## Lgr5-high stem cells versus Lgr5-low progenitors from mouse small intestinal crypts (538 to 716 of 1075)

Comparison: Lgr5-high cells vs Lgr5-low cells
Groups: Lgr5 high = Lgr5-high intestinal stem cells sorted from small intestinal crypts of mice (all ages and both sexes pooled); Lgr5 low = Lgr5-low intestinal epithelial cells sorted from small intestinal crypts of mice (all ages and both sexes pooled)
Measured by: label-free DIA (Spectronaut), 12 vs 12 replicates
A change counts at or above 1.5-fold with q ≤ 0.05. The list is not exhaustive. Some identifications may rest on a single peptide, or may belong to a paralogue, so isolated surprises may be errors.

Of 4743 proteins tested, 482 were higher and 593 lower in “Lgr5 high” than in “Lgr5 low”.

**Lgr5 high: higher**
Poglut1 – Protein O-glucosyltransferase 1 — 1.7×, q=0.0001
Rcl1 – RNA 3'-terminal phosphate cyclase-like protein — 1.7×, q=4e-07
Hmga1 – High mobility group protein HMG-I/HMG-Y — 1.7×, q=0.0001
Stk39 – STE20/SPS1-related proline-alanine-rich protein kinase — 1.7×, q=3e-06
Med15 – Mediator of RNA polymerase II transcription subunit 15 — 1.7×, q=0.004
Mcm5 – DNA replication licensing factor MCM5 — 1.7×, q=1e-06
Cers6 – Ceramide synthase 6 — 1.7×, q=4e-06
Yaf2 – YY1-associated factor 2 — 1.7×, q=0.0001
Csnk2b – Casein kinase II subunit beta — 1.7×, q=2e-05
Rps29 – Small ribosomal subunit protein uS14 — 1.7×, q=0.002
Rrp7a – Ribosomal RNA-processing protein 7 homolog A — 1.7×, q=4e-05
Tpmt – Thiopurine S-methyltransferase — 1.7×, q=1e-06
Ppm1b – Protein phosphatase 1B — 1.7×, q=0.0004
Rps21 – Small ribosomal subunit protein eS21 — 1.7×, q=2e-07
Dbi – Acyl-CoA-binding protein — 1.7×, q=7e-06
Acyp1 – Acylphosphatase-1 — 1.7×, q=0.0002
Creg1 – Protein CREG1 — 1.7×, q=5e-05
Tnpo2 – Transportin-2 — 1.7×, q=0.0002
Parn – Poly(A)-specific ribonuclease PARN — 1.7×, q=3e-07
Ints6 – Integrator complex subunit 6 — 1.7×, q=0.007
Rpl28 – Large ribosomal subunit protein eL28 — 1.7×, q=0.0001
Ybx3 – Y-box-binding protein 3 — 1.7×, q=2e-05
Ythdc1 – YTH domain-containing protein 1 — 1.7×, q=0.0002
Dock11 – Dedicator of cytokinesis protein 11 — 1.7×, q=0.0001
Sae1 – SUMO-activating enzyme subunit 1 — 1.7×, q=1e-07
Rpp38 – Ribonuclease P protein subunit p38 — 1.7×, q=4e-06
Phactr4 – Phosphatase and actin regulator 4 — 1.7×, q=4e-05
Plbd2 – Putative phospholipase B-like 2 — 1.7×, q=7e-05
Aqp4 – Aquaporin-4 — 1.7×, q=4e-06
Nucks1 – Nuclear ubiquitous casein and cyclin-dependent kinase substrate 1 — 1.7×, q=0.008
Cldn2 – Claudin-2 — 1.7×, q=4e-06
Elapor1 – Endosome/lysosome-associated apoptosis and autophagy regulator 1 — 1.7×, q=0.006
Ndufs6 – NADH dehydrogenase [ubiquinone] iron-sulfur protein 6, mitochondrial — 1.7×, q=2e-05
Sap130 – Histone deacetylase complex subunit SAP130 — 1.7×, q=7e-06
Clic4 – Chloride intracellular channel protein 4 — 1.7×, q=1e-06
Fam111a – Serine protease FAM111A — 1.7×, q=8e-05
Htatsf1 – 17S U2 SnRNP complex component HTATSF1 — 1.7×, q=2e-06
Hells – Lymphocyte-specific helicase — 1.7×, q=1e-05
Tns3 – Tensin-3 — 1.7×, q=1e-05
Cirbp – Cold-inducible RNA-binding protein — 1.7×, q=9e-06
Swi5 – DNA repair protein SWI5 homolog — 1.7×, q=2e-06
Flna – Filamin-A — 1.7×, q=0.0003
Paip1 – Polyadenylate-binding protein-interacting protein 1 — 1.7×, q=3e-07
Paat – ATPase PAAT — 1.7×, q=2e-06
Cwc15 – Spliceosome-associated protein CWC15 homolog — 1.7×, q=7e-07
Ilf2 – Interleukin enhancer-binding factor 2 — 1.7×, q=3e-07
Dkc1 – H/ACA ribonucleoprotein complex subunit DKC1 — 1.7×, q=3e-07
Ddx49 – Probable ATP-dependent RNA helicase DDX49 — 1.6×, q=7e-05
Csad – Cysteine sulfinic acid decarboxylase — 1.6×, q=3e-07
rp9 – Retinitis pigmentosa 9 protein homolog — 1.6×, q=0.0002
Mcm6 – DNA replication licensing factor MCM6 — 1.6×, q=2e-06
Ctdp1 – RNA polymerase II subunit A C-terminal domain phosphatase — 1.6×, q=2e-05
Dis3l2 – DIS3-like exonuclease 2 — 1.6×, q=0.0001
Prrc2b – Protein PRRC2B — 1.6×, q=0.0007
Dazap1 – DAZ-associated protein 1 — 1.6×, q=1e-05
Phgdh – D-3-phosphoglycerate dehydrogenase — 1.6×, q=3e-07
Pogz – Pogo transposable element with ZNF domain — 1.6×, q=3e-05
Paxbp1 – PAX3- and PAX7-binding protein 1 — 1.6×, q=1e-05
Atg4b – Cysteine protease ATG4B — 1.6×, q=0.009
Lyplal1 – Lysophospholipase-like protein 1 — 1.6×, q=3e-06
Adh5 – Alcohol dehydrogenase class-3 — 1.6×, q=2e-07
Polr1c – DNA-directed RNA polymerases I and III subunit RPAC1 — 1.6×, q=0.003
Racgap1 – Rac GTPase-activating protein 1 — 1.6×, q=3e-05
Mcm2 – DNA replication licensing factor MCM2 — 1.6×, q=1e-06
Smarcc1 – SWI/SNF complex subunit SMARCC1 — 1.6×, q=1e-06
Llph – Protein LLP homolog — 1.6×, q=0.01
Slc7a5 – Large neutral amino acids transporter small subunit 1 — 1.6×, q=0.0009
Ppig – Peptidyl-prolyl cis-trans isomerase G — 1.6×, q=0.007
Ptges3 – Prostaglandin E synthase 3 — 1.6×, q=8e-05
Marcks – Myristoylated alanine-rich C-kinase substrate — 1.6×, q=1e-05
Ehmt1 – Histone-lysine N-methyltransferase EHMT1 — 1.6×, q=6e-05
Mapk15 – Mitogen-activated protein kinase 15 — 1.6×, q=0.006
Rnaseh2c – Ribonuclease H2 subunit C — 1.6×, q=7e-05
Fiz1 – Flt3-interacting zinc finger protein 1 — 1.6×, q=1e-05
Defa20 – Alpha-defensin 20 — 1.6×, q=0.0008
Ndufa7 – NADH dehydrogenase [ubiquinone] 1 alpha subcomplex subunit 7 — 1.6×, q=0.0003
Chek2 – Serine/threonine-protein kinase Chk2 — 1.6×, q=9e-06
Tma7 – Translation machinery-associated protein 7 — 1.6×, q=4e-05
Map3k20 – Mitogen-activated protein kinase kinase kinase 20 — 1.6×, q=1e-05
Nt5c3b – 7-methylguanosine phosphate-specific 5'-nucleotidase — 1.6×, q=2e-05
Pbk – Lymphokine-activated killer T-cell-originated protein kinase — 1.6×, q=2e-06
Fam98a – Protein FAM98A — 1.6×, q=4e-07
Ran – GTP-binding nuclear protein Ran — 1.6×, q=2e-07
Wdhd1 – WD repeat and HMG-box DNA-binding protein 1 — 1.6×, q=1e-05
Utp18 – U3 small nucleolar RNA-associated protein 18 homolog — 1.6×, q=8e-06
Hat1 – Histone acetyltransferase type B catalytic subunit — 1.6×, q=1e-06
Pdcd11 – Protein RRP5 homolog — 1.6×, q=3e-07
Ghitm – Growth hormone-inducible transmembrane protein — 1.6×, q=1e-05
Mrpl3 – Large ribosomal subunit protein uL3m — 1.6×, q=5e-06
Ubr5 – E3 ubiquitin-protein ligase UBR5 — 1.6×, q=0.03

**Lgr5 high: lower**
Lpin3 – Phosphatidate phosphatase LPIN3 — 2×, q=7e-05
Fahd1 – Oxaloacetate tautomerase FAHD1, mitochondrial — 2×, q=1e-05
H2-T23 – H-2 class I histocompatibility antigen, D-37 alpha chain — 2×, q=0.0003
Man2b2 – Epididymis-specific alpha-mannosidase — 2×, q=3e-05
Abat – 4-aminobutyrate aminotransferase, mitochondrial — 2×, q=1e-06
Higd1a – HIG1 domain family member 1A, mitochondrial — 2×, q=2e-05
Ssh3 – Protein phosphatase Slingshot homolog 3 — 2×, q=1e-05
Acadl – Long-chain specific acyl-CoA dehydrogenase, mitochondrial — 2×, q=1e-06
Acox3 – Peroxisomal acyl-coenzyme A oxidase 3 — 2×, q=3e-07
Cdhr5 – Cadherin-related family member 5 — 2×, q=7e-07
Casp7 – Caspase-7 — 2×, q=2e-07
Ces2c – Acylcarnitine hydrolase — 2×, q=1e-05
Pklr – Pyruvate kinase PKLR — 2×, q=2e-07
Slc44a4 – Choline transporter-like protein 4 — 2×, q=8e-07
Ak3 – GTP:AMP phosphotransferase AK3, mitochondrial — 2×, q=6e-08
Cck – Cholecystokinin — 2×, q=5e-05
Bpnt1 – 3'(2'),5'-bisphosphate nucleotidase 1 — 2×, q=3e-06
Slc3a2 – Amino acid transporter heavy chain SLC3A2 — 2×, q=3e-07
Lama1 – Laminin subunit alpha-1 — 2×, q=7e-07
Krt8 – Keratin, type II cytoskeletal 8 — 2×, q=2e-07
Idh1 – Isocitrate dehydrogenase [NADP] cytoplasmic — 2×, q=4e-06
Isg15 – Ubiquitin-like protein ISG15 — 2×, q=6e-06
Clca1 – Calcium-activated chloride channel regulator 1 — 2×, q=5e-05
Ngly1 – Peptide-N(4)-(N-acetyl-beta-glucosaminyl)asparagine amidase — 2×, q=9e-06
Tom1l2 – TOM1-like protein 2 — 2×, q=0.0001
Bbs4 – BBSome complex member BBS4 — 2×, q=3e-06
Brd8 – Bromodomain-containing protein 8 — 2×, q=8e-08
Lhx5/Lhx1 – LIM/homeobox protein Lhx5 — 2×, q=3e-06
Ctss – Cathepsin S — 2×, q=8e-08
Bin3 – Bridging integrator 3 — 2×, q=0.001
Ogdh – 2-oxoglutarate dehydrogenase complex component E1 — 2×, q=8e-07
Myo1a – Unconventional myosin-Ia — 2×, q=5e-07
Nqo1 – NAD(P)H dehydrogenase [quinone] 1 — 2×, q=2e-06
Tor2a – Torsin-2A — 2×, q=4e-05
Abcd3 – ATP-binding cassette sub-family D member 3 — 1.9×, q=5e-05
Anxa6 – Annexin A6 — 1.9×, q=2e-06
Agr2 – Anterior gradient protein 2 homolog — 1.9×, q=1e-05
Gng5 – Guanine nucleotide-binding protein G(I)/G(S)/G(O) subunit gamma-5 — 1.9×, q=0.006
Ift20 – Intraflagellar transport protein 20 homolog — 1.9×, q=0.0002
Topbp1 – DNA topoisomerase 2-binding protein 1 — 1.9×, q=2e-05
Ly75 – Lymphocyte antigen 75 — 1.9×, q=0.0004
Pam16 – Mitochondrial import inner membrane translocase subunit TIM16 — 1.9×, q=3e-07
Dpyd – Dihydropyrimidine dehydrogenase [NADP(+)] — 1.9×, q=7e-07
Camk2g – Calcium/calmodulin-dependent protein kinase type II subunit gamma — 1.9×, q=0.02
Naip2 – Baculoviral IAP repeat-containing protein 1b — 1.9×, q=8e-05
Guca2b – Guanylate cyclase activator 2B — 1.9×, q=0.0002
Endog – Endonuclease G, mitochondrial — 1.9×, q=8e-08
Cyb5a – Cytochrome b5 — 1.9×, q=4e-07
Cobl – Protein cordon-bleu — 1.9×, q=7e-07
Clmn – Calmin — 1.9×, q=5e-07
Tm9sf1 – Transmembrane 9 superfamily member 1 — 1.9×, q=5e-06
Fyco1 – FYVE and coiled-coil domain-containing protein 1 — 1.9×, q=0.0002
Aldh1l1 – Cytosolic 10-formyltetrahydrofolate dehydrogenase — 1.9×, q=6e-07
Cutc – Copper homeostasis protein cutC homolog — 1.9×, q=0.0007
Gbp2 – Guanylate-binding protein 2 — 1.9×, q=0.003
Chga – Chromogranin-A — 1.9×, q=0.0007
Smap1 – Stromal membrane-associated protein 1 — 1.9×, q=0.0003
Agpat2 – 1-acyl-sn-glycerol-3-phosphate acyltransferase beta — 1.9×, q=0.0003
Acot9 – Acyl-coenzyme A thioesterase 9, mitochondrial — 1.9×, q=7e-07
Fcgrt – IgG receptor FcRn large subunit p51 — 1.9×, q=1e-05
Serpinb1a – Leukocyte elastase inhibitor A — 1.9×, q=2e-07
Nudt7 – Peroxisomal coenzyme A diphosphatase NUDT7 — 1.9×, q=2e-05
Nde1/Ndel1 – Nuclear distribution protein nudE homolog 1 — 1.9×, q=0.0004
Hagh – Hydroxyacylglutathione hydrolase, mitochondrial — 1.9×, q=2e-06
Smpdl3b – Acid sphingomyelinase-like phosphodiesterase 3b — 1.9×, q=1e-05
Acox2 – Peroxisomal acyl-coenzyme A oxidase 2 — 1.9×, q=0.0006
Gatc – Glutamyl-tRNA(Gln) amidotransferase subunit C, mitochondrial — 1.8×, q=0.0003
Pitpna – Phosphatidylinositol transfer protein alpha isoform — 1.8×, q=5e-07
Cd82 – CD82 antigen — 1.8×, q=0.0005
Vma22 – Vacuolar ATPase assembly protein VMA22 — 1.8×, q=0.002
H2-Aa – H-2 class II histocompatibility antigen, A-B alpha chain — 1.8×, q=9e-07
Bco2 – Carotenoid-cleaving dioxygenase, mitochondrial — 1.8×, q=0.001
Gpd1 – Glycerol-3-phosphate dehydrogenase [NAD(+)], cytoplasmic — 1.8×, q=2e-06
Dpp4 – Dipeptidyl peptidase 4 — 1.8×, q=2e-05
Erlin1 – Erlin-1 — 1.8×, q=0.007
Cog2 – Conserved oligomeric Golgi complex subunit 2 — 1.8×, q=6e-07
Pls3 – Plastin-3 — 1.8×, q=2e-05
Vat1 – Synaptic vesicle membrane protein VAT-1 homolog — 1.8×, q=3e-06
Brcc3 – Lys-63-specific deubiquitinase BRCC36 — 1.8×, q=2e-05
Hdlbp – Vigilin — 1.8×, q=4e-08
Lsg1 – Large subunit GTPase 1 homolog — 1.8×, q=0.0003
Snapin – SNARE-associated protein Snapin — 1.8×, q=0.0001
Crym – Ketimine reductase mu-crystallin — 1.8×, q=0.009
Dnah3 – Dynein axonemal heavy chain 3 — 1.8×, q=0.007
Yeats2 – YEATS domain-containing protein 2 — 1.8×, q=0.0002
Crocc – Rootletin — 1.8×, q=2e-05
Myo18a – Unconventional myosin-XVIIIa — 1.8×, q=2e-06
Arpc5 – Actin-related protein 2/3 complex subunit 5 — 1.8×, q=1e-07
Ugt1a1 – UDP-glucuronosyltransferase 1A1 — 1.8×, q=4e-05